Plasma lipids of high-fat-fed versus low-fat-fed rats before a meal

Rats were fed either a high-fat diet or a low-fat control diet for a short period, and plasma taken before a single meal was analysed by negative-mode LC-MS lipidomics. Stearoyl-CoA desaturase (SCD) makes monounsaturated fatty acids such as palmitoleic acid (16:1). It is strongly induced by carbohydrate-driven fat synthesis and suppressed by dietary polyunsaturated fat. Omega-3 fatty acids such as EPA come largely from the diet.

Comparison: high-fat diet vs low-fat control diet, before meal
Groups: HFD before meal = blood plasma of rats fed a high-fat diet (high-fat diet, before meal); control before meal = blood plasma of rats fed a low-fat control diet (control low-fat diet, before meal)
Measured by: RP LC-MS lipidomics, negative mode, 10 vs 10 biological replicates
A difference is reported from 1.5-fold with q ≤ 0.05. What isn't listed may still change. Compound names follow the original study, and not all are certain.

Of 231 compounds compared, 28 were higher and 36 lower in “HFD before meal” than in “control before meal”.

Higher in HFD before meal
molecule	fold change	consistent replicates
PE O-40:4	3.9×	10/10
LPC 22:4	3.9×	10/10
PE O-16:1_22:3	3.7×	10/10
PE O-40:6	2.7×	8/9
PC 40:4	2.4×	10/10
PE 36:2	2.4×	10/10
LPC O-18:1	2.3×	9/10
SM 36:1;O2	2.3×	10/10
Cer 40:0;O3	2.2×	10/10
PE 40:5	2.2×	9/10
Cer 18:1;O2/18:0	2.1×	10/10
SM 36:0;O2	2.1×	8/9
PE P-36:1 or PE O-36:2	2.1×	10/10
SM 38:1;O2	2×	10/10
PE O-40:5	2×	10/10
SM 42:1;3O	2×	10/10
SM 36:2;O2	1.9×	10/10
PE P-18:0_18:2	1.9×	10/10
Cer 36:1;O2	1.9×	10/10
PI 36:1	1.8×	9/10
SM 16:0;O2/22:1	1.8×	10/10
PE 38:4	1.7×	10/10
SM 22:1;O2/22:1	1.7×	9/10
PE P-38:4 or PE O-38:5	1.7×	10/10
LPE 18:0	1.6×	9/10
PC O-38:4	1.6×	10/10
PE O-18:1_22:6	1.6×	10/10
SM 34:0;O2	1.5×	10/10

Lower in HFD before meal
molecule	fold change	consistent replicates
PC 18:2_20:5	9.3×	10/10
Cer 18:2;O2/24:0	7.8×	10/10
PC 36:6	7.1×	9/9
PC 32:1	6.3×	10/10
LPC 16:1	6.2×	10/10
PC 36:5	5.7×	10/10
PI 16:0_16:0	5×	2/2
PC 40:7	4.9×	10/10
PC 34:4	4.1×	10/10
PC 34:3	3.7×	10/10
Cer 18:1;O2/22:1	3.4×	8/8
Palmitoleic acid	3.3×	10/10
GlcCer 18:1;O2/24:1	3.1×	10/10
Eicosapentaenoic acid	3.1×	10/10
PC 32:2	2.4×	10/10
Cer 40:2;O2	2.3×	10/10
PI 40:6	2.3×	10/10
PI 18:0_20:2	2.2×	6/7
PI 18:1_22:4	2.2×	10/10
Cer 42:3;O2	2.2×	10/10
Cer 18:1;O2/24:1	2.1×	10/10
PC 33:1	2.1×	10/10
PC 16:0_18:3	2×	10/10
Cer 41:2;O2	1.9×	7/8
Cer 42:2;O2	1.8×	10/10
Cer 34:0;O2	1.7×	10/10
LPC 18:1	1.7×	10/10
PC 38:5	1.7×	10/10
Gamma-linolenic acid	1.7×	10/10
FA 22:6	1.6×	9/10
PI 18:0_22:5	1.6×	10/10
PC 18:1_18:2	1.6×	10/10
Myristoleic acid	1.6×	9/10
LPC 20:3	1.6×	10/10
PC 36:3	1.5×	10/10

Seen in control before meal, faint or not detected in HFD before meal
molecule	replicates detected
PI 32:1	10/10

Phosphatidylcholines with 20:5 or highly unsaturated chains, free EPA, palmitoleic acid and 16:1-containing lipids are markedly lower on the high-fat diet. This fits lower SCD activity and omega-3 depletion. Ether-linked phosphatidylethanolamines, sphingomyelins and some ceramides are higher, and part of the pattern may directly reflect the different fatty acid make-up of the two diets.